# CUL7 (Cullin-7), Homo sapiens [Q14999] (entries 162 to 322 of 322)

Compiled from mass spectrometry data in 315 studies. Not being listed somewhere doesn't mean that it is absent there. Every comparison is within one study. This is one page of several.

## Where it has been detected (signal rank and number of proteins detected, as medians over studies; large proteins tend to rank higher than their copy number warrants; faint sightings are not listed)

induced pluripotent stem cells	no. 4800 of 7700 (5 studies, 3500 to 5300)
SK-N-BE(2) cells	no. 4800 of 7600 (1 study)
head and neck squamous cell carcinoma tumor	no. 5300 of 9200 (1 study)
BT-549 cells	no. 4600 of 7000 (3 studies, 3300 to 5000)
placenta barrier model	no. 4600 of 7000 (1 study)
Ewing sarcoma cells	no. 4700 of 7300 (1 study)
organotypic epidermis	no. 4500 of 6700 (1 study)
fibroblasts	no. 4900 of 7500 (2 studies, 4600 to 5100)
Hep3B2.1-7 cells	no. 4600 of 6600 (1 study)
COR-L24 cells	no. 5200 of 8500 (1 study)
Ramos cells	no. 4700 of 6800 (1 study)
MAST109 cells	no. 5300 of 8700 (1 study)
HFFF2 cells (Homo sapiens with Human betaherpesvirus 5)	no. 4700 of 6800 (1 study)
Flp-In 293 cells	no. 5000 of 7700 (1 study)
SH-SY5Y cells	no. 5400 of 9000 (6 studies, 2300 to 5900)
HMC3 cells	no. 5100 of 8100 (2 studies, 5000 to 5300)
A431 cells	no. 5100 of 7900 (1 study)
Huh7 cells (Homo sapiens with Severe acute respiratory syndrome coronavirus 2)	no. 5000 of 7600 (1 study)
lung	no. 5800 of 9800 (2 studies, 5300 to 6200)
endothelial colony forming cells	no. 5300 of 8300 (1 study)
WM239A cells	no. 4900 of 7200 (1 study)
cholangiocytes	no. 5000 of 7500 (1 study)
liver metastasis	no. 4900 of 7000 (1 study)
embryoid bodies	no. 5000 of 7200 (1 study)
Mast97 cells	no. 5500 of 8700 (1 study)
THP-1 macrophages	no. 4900 of 7100 (1 study)
iPSC-derived retinal pigment epithelium	no. 5100 of 7600 (1 study)
A549 cells	no. 5200 of 7800 (6 studies, 2900 to 5900)
HT-29 cells	no. 5700 of 9400 (2 studies, 5600 to 5800)
renal proximal tubular epithelial cells	no. 5100 of 7500 (1 study)
22Rv1 cells	no. 5000 of 7300 (1 study)
renal proximal tubular epithelial cells (Homo sapiens with BK polyomavirus)	no. 5100 of 7500 (1 study)
MCF10A cells	no. 5400 of 8400 (2 studies, 4900 to 5900)
iPSC-derived macrophages	no. 5700 of 9100 (1 study)
BE(2)-C cells	no. 5200 of 7400 (1 study)
SK-MEL-147 cells	no. 5400 of 8000 (1 study)
HaCaT cells	no. 5500 of 8400 (1 study)
NCI-H1975 cells	no. 5400 of 7900 (1 study)
NALM-6 cells	no. 5600 of 8100 (1 study)
NCI-H929 cells	no. 5700 of 8500 (1 study)
SK-MEL-2 cells	no. 5600 of 8000 (1 study)
KCNR cells	no. 5900 of 8700 (1 study)
liver endothelial cells	no. 5800 of 8400 (1 study)

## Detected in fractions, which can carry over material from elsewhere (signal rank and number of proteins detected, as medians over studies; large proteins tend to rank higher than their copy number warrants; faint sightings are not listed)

metastatic melanoma tissue, extracellular vesicles	no. 1100 of 6000 (1 study)

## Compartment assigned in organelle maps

cytosol, including cytoskeleton	HCC827 cells, MCF7 cells, NCI-H322 cells

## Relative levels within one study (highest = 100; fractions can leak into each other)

thyroid cancer cells 100, soft tissue cancer cell lines 80, stomach cancer cell lines 69, kidney cancer cell lines 68, down to large intestine cancer cell lines 41
HCC1569 cells 100, LCC2 cells 86, MCF7 cells 65, BT-549 cells 62, down to SK-BR-3 cells 45
MDA-MB-157 cells 100, CAL-51 cells 86, HCC1419 cells 85, HCC1143 cells 69, down to HCC38 cells 50
hepatic stellate cells 100, liver sinusoidal endothelial cells 49
foreskin fibroblasts 100, embryoid bodies 97, embryonic stem cells 57
RPE1 cells 100, U2OS cells 59, HEK293T cells 48, HCT116 cells 29
MIA PaCa-2 cells 100, PANC-1 cells 92, Panc 10.05 cells 89, SW1990 cells 45
fractions of HEK293T cells: SEC61b-positive ER membrane vesicles 100, microsomes 83, whole 57
fractions of MDA-MB-231 cells: small extracellular vesicles 100, blebbisomes 78, motile vesicles 50, large extracellular vesicles 39

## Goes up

6 Gy irradiation (48 h) vs untreated, in PBRM1 knockout cells, in human 1BR3-hTERT immortalized fibroblasts: 1.6x (n=2)
A922500 (DGAT1 inhibitor, 72 h) vs untreated, in human A375 melanoma cells: 1.5x (n=3)
bleomycin (60 ug/mL, 72 h) vs DMSO control, in human A549 lung adenocarcinoma cells: 1.7x (n=5)
development group (neonates and infants) vs children and adults, in brain microvessels isolated from post-mortem human cortex: 3.6x (n=10)
doxycycline-induced EWSR1-FLI1 knockdown vs untreated, in human CHLA-10 Ewing sarcoma cells with doxycycline-inducible EWSR1-FLI1 shRNA: 2.6x (n=3)
covalent PIN1 inhibitor CL41 vs DMSO, in cultured human cells: 1.4x (n=2)
covalent PIN1 inhibitor CL71 vs DMSO, in cultured human cells: 1.6x (n=2)
embryoid bodies vs iPSCs, in embryoid bodies differentiated from human hi12 iPSCs vs human hi12 induced pluripotent stem cells: 1.5x (n=3)
embryoid body differentiation vs undifferentiated stem cells, in embryoid bodies differentiated from human HS980 embryonic stem cells vs human HS980 embryonic stem cells: 1.7x (n=3)
ATPAF1, ATPAF2 and FMC1 triple knockout vs wild type, in mitoplasts from human HEK293 cells: 1.6x (n=2)
PHD2 and GSTP1 double knockout vs control, in human HT29 colorectal cancer cells: 1.5x (n=3)
ionizing radiation-induced senescence vs proliferating cells, in human hTERT RPE-1 retinal pigment epithelial cells: 1.5x (n=4)
induced hepatocytes vs iPSCs, both control, in induced hepatocytes differentiated from human iPSCs in culture vs human induced pluripotent stem cells: 1.6x (n=5)
Ngn2-induced neurons (18 days) vs hiPSCs, in human hiPSC-derived Ngn2-induced neurons vs human hiPSCs: 9.6x (n=2)
day 1 vs day 0 of neuronal differentiation, in H9 human embryonic stem cells differentiating into induced neurons by NGN2 induction: 1.4x (n=2)
day 2 vs day 0 of neuronal differentiation, in H9 human embryonic stem cells differentiating into induced neurons by NGN2 induction: 1.5x (n=2)
day 4 vs day 0 of neuronal differentiation, in H9 human embryonic stem cells differentiating into induced neurons by NGN2 induction: 1.6x (n=2)
day 6 vs day 0 of neuronal differentiation, in H9 human embryonic stem cells differentiating into induced neurons by NGN2 induction: 1.9x (n=2); this study has 3 more such comparisons
day 60 vs day 5 of maturation, cTnC D65A mutant, in human iPSC-derived cardiomyocytes: 3.4x (n=3)
day 17 of differentiation vs day 0, in human induced pluripotent stem cells differentiated into keratinocytes in culture: 3.7x (n=5)
day 3 of neuronal differentiation vs undifferentiated iPSCs, in human KOLF2.1J iPSCs differentiated into neurons in culture: 2x (n=5)
day 11 of differentiation vs day 0 iPSCs, in human Ff-I01 iPSCs differentiated into hepatocyte-like cells in 2D culture: 1.4x (n=3)
day 13 of differentiation vs day 0 iPSCs, in human Ff-I01 iPSCs differentiated into hepatocyte-like cells in 2D culture: 2x (n=3)
day 17 of differentiation vs day 0 iPSCs, in human Ff-I01 iPSCs differentiated into hepatocyte-like cells in 2D culture: 1.8x (n=2)
day 21 of differentiation vs day 0 iPSCs, in human Ff-I01 iPSCs differentiated into hepatocyte-like cells in 2D culture: 2x (n=3)
pitavastatin (24 h) vs DMSO, in BRAF-inhibitor resistant cells, in human K029A melanoma cells: 1.3x (n=3)
pitavastatin (24 h) vs DMSO, in LacZ-expressing cells, in chronically BRAF-inhibitor adapted human K029A melanoma cells: 1.4x (n=3)
PMA vs untreated, in SNORD91A-inactivated cells, in human K562 cells with SNORD91A gene inactivated: quantified only in SNORD91A KO PMA (n=4)
differentiation day 3 (72 h) vs proliferating myoblasts (day -1), in immortalized human KM155C25 skeletal muscle satellite cells: 1.6x (n=3)
differentiation day 4 (96 h) vs proliferating myoblasts (day -1), in immortalized human KM155C25 skeletal muscle satellite cells: 1.9x (n=3)
day 15 of differentiation vs day 0, wild type, in human LUHMES cells differentiated towards neurons in culture: 1.7x (n=3)
TGF-β1 (10 days) vs untreated, in human MCF10A cells: 1.5x (n=2)
long-term estrogen-deprived (LTED) vs parental, both serum-starved and unstimulated, in human MCF7 breast cancer cells: 1.6x (n=3)
long-term estrogen-deprived (LTED) cells in their own estrogen-free medium vs parental cells in normal medium, in human MCF7 breast cancer cells: 3.1x (n=3)
long-term estrogen deprivation vs parental regular medium, in human MCF7 breast cancer cells: 3x (n=3)
WEHI-092 (10 µM, 24 h) vs DMSO, in human MiaPaCa-2 pancreatic cancer cells: 1.7x (n=5)
3 nM carfilzomib (16 h) vs DMSO, in human OPM2 multiple myeloma cells: 1.6x (n=3)
PC3 prostate cancer cells vs benign RWPE-1 cells, both in MEM, in human PC3 prostate cancer cells vs human RWPE-1 benign prostate epithelial cells: 3.1x (n=3)
ZNF217 knockout vs wild type, in human RC-K8 lymphoma cell clones: 1.4x (n=4)
day 8 vs day 0 of neuronal induction, 2D culture, in human ReNcell neural stem cells differentiated into neurons: 1.4x (n=2)
KSFM vs MEM culture medium in RWPE-1 cells, in human RWPE-1 benign prostate epithelial cells: 1.5x (n=3)
reconditioning with whole blood vs decellularized, in tissue-engineered human veins: 1.4x (n=15)

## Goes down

prototypic OROV BeAn infection vs mock, in brain organoids derived from human induced pluripotent stem cells: 1.9x (n=3)
novel reassortant OROV infection vs mock, in brain organoids derived from human induced pluripotent stem cells: 2x (n=3)
5 µM FRB44 vs untreated, in patient-derived GNS166 glioma stem cells cultured as adherent neural stem cell cultures: 3.1x (n=4)
5 µM FRB56 vs untreated, in patient-derived GNS166 glioma stem cells cultured as adherent neural stem cell cultures: 3x (n=4)
CB039 (24 h) vs DMSO, in human HCT-116 colon cancer cells: 2x (n=4)
heat shock vs control, in crude chromatin fraction of human HEK293 cells: 1.8x (n=3)
AAV5 triple transfection (72 h) vs mock transfection, in human FreeStyle 293-F (HEK293) suspension cells: 2.5x (n=3)
BI03058451 (1 µM, 24 h) vs DMSO, in human HEK293 cells: 1.7x (n=3)
cycloheximide (100 µg/ml, 24 h) vs DMSO, in human HEK293 cells: 1.6x (n=3)
CC-885 (1 µM, 24 h) vs DMSO, in human HEK293 cells: 1.6x (n=3)
hypoxia (1% O2, 1 week) vs normoxia (21% O2), in human HEK293 wild-type cells: 2.3x (n=3)
chronic heat stress 39 °C for 1 day vs 37 °C, Hsp90α knockout, in human HEK293T cells: 1.8x (n=3)
chronic heat stress 39 °C for 1 day vs 37 °C, Hsp90β knockout, in human HEK293T cells: 1.6x (n=3)
HCMV infection (48 h) vs mock, in wild-type cells, in human HFF-1 foreskin fibroblasts: 2x (n=4)
HCMV infection (72 h) vs mock, in wild-type cells, in human HFF-1 foreskin fibroblasts: 2.5x (n=4)
HCMV infection (48 h) vs mock, in ZAP knockout cells, in human HFF-1 foreskin fibroblasts: 1.6x (n=4)
HCMV infection (72 h) vs mock, in ZAP knockout cells, in human HFF-1 foreskin fibroblasts: 2x (n=4)
narciclasine (24 h) vs DMSO, in human HMC3 microglial cells: 2x (n=3)
DMAG-17 (3 days) vs untreated, in proliferative early-passage human IMR90 lung fibroblasts: 2x (n=3)
day 4 of differentiation vs day 0 iPSCs, in human Ff-I01 iPSCs differentiated into hepatocyte-like cells in 2D culture: 1.5x (n=2)
basal-out suspension culture vs Matrigel culture, both in differentiation medium for 6 days, in human jejunal enteroids derived from adult stem cells: 4.5x (n=4)
apical-out suspension culture vs Matrigel culture, both in differentiation medium for 6 days, in human jejunal enteroids derived from adult stem cells: 5.2x (n=4)
compound T (48 h) vs DMSO, in human LNCaP cells: 4.3x (n=3)
tamoxifen-resistant (TAMR) vs parental, both serum-starved and unstimulated, in human MCF7 breast cancer cells: 1.9x (n=3)
WEHI-092 (10 µM, 24 h) vs DMSO, in human MDA-MB-231 breast cancer cells: 1.8x (n=5)
WEHI-092 (24 h) vs DMSO, in human MDA-MB-231 breast cancer cells: 1.8x (n=5)
IGF1 supplementation vs none, day 8 of differentiation, in primary human myotubes differentiated in culture from skeletal muscle myoblasts in serum-free medium: 1.6x (n=4)
IGF1 supplementation vs none, day 9 of differentiation, in primary human myotubes differentiated in culture from skeletal muscle myoblasts in serum-free medium: 1.7x (n=4)
IGF1 supplementation vs none, day 10 of differentiation, in primary human myotubes differentiated in culture from skeletal muscle myoblasts in serum-free medium: 1.6x (n=4)
day 10 vs day 1 of differentiation, with IGF1, in primary human myotubes differentiated in culture from skeletal muscle myoblasts in serum-free medium: 1.6x (n=4)
compound T (48 h) vs DMSO, in human PC3 cells: 3x (n=3)
JNJ-64619178 plus indisulam (96 h) vs DMSO, in human PSN1 pancreatic cancer cells: 2.8x (n=8)
10 µM TBBPA vs DMSO (8 days), in in vitro differentiated human SGBS adipocytes: 1.7x (n=4)
500 nM decitabine vs untreated, in human SKOV3-IP1 ovarian cancer cells: 1.6x (n=3)
MZ1-resistant vs parental, in human SUM159 breast cancer cells: 1.7x (n=4)
MVA infection (12 h) vs mock-infected (12 h), in PMA-differentiated human THP-1 macrophages: 1.5x (n=2)
MVA infection with cytosine arabinoside (12 h) vs mock-infected (12 h), in PMA-differentiated human THP-1 macrophages: 1.5x (n=2)
laminar shear stress vs static, in human umbilical vein endothelial cells (HUVEC) cultured under flow or static conditions: 2.2x (n=4)
laminar vs oscillatory shear stress, in human umbilical vein endothelial cells (HUVEC) cultured under flow or static conditions: 1.9x (n=4)
TBXT-inhibiting DARPin D4 vs control DARPin E3_5, both with IGFBP3 knockout, in human UM-Chor1 chordoma cells expressing Cas9: 1.6x (n=3)

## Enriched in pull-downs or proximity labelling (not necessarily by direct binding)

FLAG-SPSB1 pull-down vs empty vector pull-down, in anti-FLAG pull-downs from human 293FT cells: quantified only in SPSB1 bait (n=4)
3xFLAG-AMBRA1 pull-down vs 3xFLAG alone, in anti-FLAG pull-downs from human BT-12 atypical teratoid rhabdoid tumor cells: quantified only in BT12 AMBRA1 (n=5)
3xFLAG-AMBRA1 pull-down vs 3xFLAG alone, both with pevonedistat, in anti-FLAG pull-downs from human BT-12 atypical teratoid rhabdoid tumor cells: quantified only in BT12 AMBRA1 inhibitor (n=5)
3xFLAG-AMBRA1 pull-down vs 3xFLAG alone, both with pevonedistat, in anti-FLAG pull-downs from human BT-16 atypical teratoid rhabdoid tumor cells: 3.3x (n=5)
3xFLAG-AMBRA1 pull-down vs 3xFLAG alone, both with pevonedistat, in anti-FLAG pull-downs from human CHLA-06 atypical teratoid rhabdoid tumor cells: 2.9x (n=5)
base-edited endogenous p53-BirA* fusion vs uncut T2A-BirA* cells (no guide RNA), in streptavidin pull-downs from human HCT116 cells: quantified only in p53-BirA* fusion (n=3)
INTS13 C-terminal deletion pull-down vs GFP control, normal growth, in tandem affinity purifications from human HEK Flp-In cells: 28x (n=4)
eGFP-FAN1 pull-down vs parental cells without GFP-FAN1, in GFP-Trap pull-downs from nuclear-enriched extracts of human HEK293 Flp-In T-REx cells: quantified only in eGFP-FAN1 bait (n=4)
anti-CCT3 IP vs mock IgG IP, nuclear fraction, in pull-downs from the nuclear fraction of DSP-crosslinked human HEK293-F cells: quantified only in nucleus CCT3 (n=4)
NLRP1-FLAG pull-down vs GFP-FLAG pull-down, in anti-FLAG pull-downs from human HEK293T cells expressing NLRP1-FLAG vs anti-FLAG pull-downs from human HEK293T cells expressing GFP-FLAG: 3.4x
wild-type ZFP36L1-APEX2 pull-down vs GFP-APEX2 control, in streptavidin pull-downs of APEX2-labelled proteins from human HEK293T cells expressing APEX2 fusion constructs: 3.9x (n=3)
AS25 monobody pull-down vs HA4 Y87A control monobody pull-down, in streptavidin pull-downs with biotinylated monobodies from human K562 cell lysate: quantified only in AS25 (n=3)
GFP-PRICKLE1 pull-down vs GFP alone, in anti-GFP pull-downs from human MDA-MB-231 breast cancer cells stably expressing GFP or GFP-PRICKLE1: quantified only in GFP-PRICKLE1 (n=2)

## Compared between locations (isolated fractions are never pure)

EV-rich SEC fraction vs bulk protein SEC fraction, in Homo sapiens ascites: 13x lower (n=12)
foreskin fibroblasts vs H9 embryonic stem cells, in Homo sapiens: 1.7x higher (n=3)
foreskin fibroblasts vs HS980 embryonic stem cells, in Homo sapiens: 1.8x higher (n=3)
microsomes vs cell lysate, in human HEK293T cells expressing cleavable epitope-tagged REEP5: 1.3x higher (n=3)
microsomes vs cell lysate, in human HEK293T cells expressing cleavable epitope-tagged SEC61b: 1.3x higher (n=3)
hepatic stellate cells vs hepatocytes, in Homo sapiens: quantified only in Stellate cells (n=3)
MoVes vs small EVs, in extracellular vesicles from human MDA-MB-231 breast cancer cells: 1.9x lower (n=3)
nucleus vs cytosol, in human neural stem cells: 1.6x lower (n=4)

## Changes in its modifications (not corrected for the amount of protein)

S1124 phosphorylation (Q14999): 10% serum (10 min) vs untreated, in human MIA PaCa-2 cells: 3x higher (n=4)
S339 phosphorylation (Q14999): 10% serum (10 min) vs untreated, in human cardiac myocytes (HCM) in culture: 1.7x higher (n=4)
S350 phosphorylation (Q14999): 10% serum (10 min) vs untreated, in human ML-1 cells: 2.6x higher (n=4)
T1115 phosphorylation (Q14999): 10% serum (10 min) vs untreated, in human ML-1 cells: 11x lower (n=4)